Mus musculus 2610301B20Rik (RIKEN cDNA 2610301B20 gene) [B1AV75]

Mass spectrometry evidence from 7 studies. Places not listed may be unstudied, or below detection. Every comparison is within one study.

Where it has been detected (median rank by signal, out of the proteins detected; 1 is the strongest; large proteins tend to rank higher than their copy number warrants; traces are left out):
• neural progenitor cells	rank 1700 of 6300 (1 study)
• midbrain	rank 2900 of 5100 (1 study)
• striatum	rank 3400 of 6500 (2 studies, 3000 to 3800)
• bone marrow-derived macrophages	rank 3400 of 6100 (1 study)
• prefrontal cortex	rank 3700 of 6200 (1 study)
• B cells	rank 5100 of 7500 (1 study)

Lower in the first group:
• macrophages differentiated in culture from mouse Hoxb8 progenitors with M-CSF | LPS (100 ng/ml, 24 h) vs untrained | 2.1x (n=4)